Title: Ptp61F Tyrosine-protein phosphatase non-receptor type 61F in Drosophila melanogaster

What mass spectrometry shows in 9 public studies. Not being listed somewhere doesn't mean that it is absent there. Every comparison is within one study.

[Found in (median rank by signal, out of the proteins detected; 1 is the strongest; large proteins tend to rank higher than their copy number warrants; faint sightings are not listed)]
testis: #1900 of 5700 (1 study)
S2R+ cells: #1700 of 4200 (1 study)
prepupa: #2700 of 6900 (1 study)
larva: #2500 of 5000 (1 study)
head: #2700 of 5800 (2 studies, 2500 to 2900)

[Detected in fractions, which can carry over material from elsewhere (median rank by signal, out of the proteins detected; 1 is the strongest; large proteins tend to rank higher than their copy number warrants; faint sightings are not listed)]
L2-4 cells, final pellet: #460 of 3300 (1 study)
S2 cells, lipid droplets: #540 of 4100 (1 study)
Kc167 cells, nucleus: #860 of 3600 (1 study)
L2-4 cells, cytoplasm: #930 of 3300 (1 study)
L2-4 cells, soluble nuclear extract: #1000 of 3800 (1 study)

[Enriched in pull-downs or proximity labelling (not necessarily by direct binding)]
NeutrAvidin pull-downs of biotinylated proteins from fat body of Drosophila melanogaster larvae 6 h after wing imaginal disc ablation | Golgi Mgat2-TurboID vs cytosolic V5-TurboID labeling | 2.4x (n=3)
NeutrAvidin pull-downs of biotinylated proteins from fat body of Drosophila melanogaster larvae 6 h after wing imaginal disc ablation | ER BirA*G3-ER vs cytosolic V5-TurboID labeling | 3.4x (n=3)
NeutrAvidin pull-downs of biotinylated proteins from fat body of Drosophila melanogaster larvae 0 h after wing imaginal disc ablation | Golgi Mgat2-TurboID vs cytosolic V5-TurboID labeling | 3.5x (n=3)
NeutrAvidin pull-downs of biotinylated proteins from fat body of Drosophila melanogaster larvae 0 h after wing imaginal disc ablation | ER BirA*G3-ER vs cytosolic V5-TurboID labeling | 5.1x (n=3)
NeutrAvidin pull-downs of biotinylated proteins from fat body of non-ablated Drosophila melanogaster larvae, sampled at the 0 h time point | cytosolic V5-TurboID vs lacZ without TurboID | 22x (n=3)